leuS (Leucine--tRNA ligase), Helicobacter pylori [Q9ZJ63]

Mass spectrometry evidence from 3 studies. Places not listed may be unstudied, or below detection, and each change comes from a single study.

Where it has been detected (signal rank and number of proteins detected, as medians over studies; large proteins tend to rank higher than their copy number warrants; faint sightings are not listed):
  cultured cells [#280 of 1100 (3 studies, 180 to 570)]

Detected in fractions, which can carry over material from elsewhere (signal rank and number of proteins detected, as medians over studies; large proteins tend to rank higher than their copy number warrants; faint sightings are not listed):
  cultured cells, shaving supernatant [#54 of 800 (1 study)]

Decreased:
  shaving supernatant of live Helicobacter pylori strain J99 cells | trypsin shaving vs no trypsin, 10 min, unfixed cells | 1.9-fold (n=4)
  shaving supernatant of live Helicobacter pylori strain J99 cells | trypsin shaving vs no trypsin, 20 min, unfixed cells | 1.9-fold (n=4)
  shaving supernatant of live Helicobacter pylori strain J99 cells | trypsin shaving vs no trypsin, 30 min, unfixed cells | 1.8-fold (n=4)